**Mus musculus Sptbn5 Spectrin beta, non-erythrocytic 5**

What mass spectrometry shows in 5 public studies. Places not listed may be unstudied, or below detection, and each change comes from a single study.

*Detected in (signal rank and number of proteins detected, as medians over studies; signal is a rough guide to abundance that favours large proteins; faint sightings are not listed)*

* sperm | rank 240 of 2700 (1 study)
* brain | rank 4300 of 6600 (1 study)
* NIH-3T3 cells | rank 4400 of 6800 (1 study)

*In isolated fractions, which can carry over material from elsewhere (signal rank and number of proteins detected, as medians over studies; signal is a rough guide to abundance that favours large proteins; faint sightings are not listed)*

* striatum, synaptosomes | rank 1500 of 7800 (1 study)
* liver, nuclear extract | rank 1500 of 6500 (1 study)

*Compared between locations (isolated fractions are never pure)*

* Mus musculus nuclear extract; lung vs liver, ZT7: 3.1× lower (n=3)